## SAUSA300_1565 (Putative urea amidolyase), Staphylococcus aureus [A0A0H2XG79]

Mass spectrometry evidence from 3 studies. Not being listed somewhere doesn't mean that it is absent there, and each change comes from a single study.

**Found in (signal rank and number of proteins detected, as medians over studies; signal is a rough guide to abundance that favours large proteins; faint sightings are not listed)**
  cultured cells: no. 1100 of 1900 (1 study)

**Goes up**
  cells of Staphylococcus aureus USA300 LAC grown in TSB | 6 h vs 3 h of growth | 2.2× (n=4)
  cells of Staphylococcus aureus USA300 LAC grown in TSB | 16 h vs 3 h of growth | 2.6× (n=4)
  Staphylococcus aureus JE2 (MRSA) cultures grown on agar | growth in milk vs growth on bovine serum | 1.6× (n=5)

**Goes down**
  Staphylococcus aureus USA300 Lac (JE2) cells | 6 µM L15 (5 h) vs DMSO | 2.6× (n=4)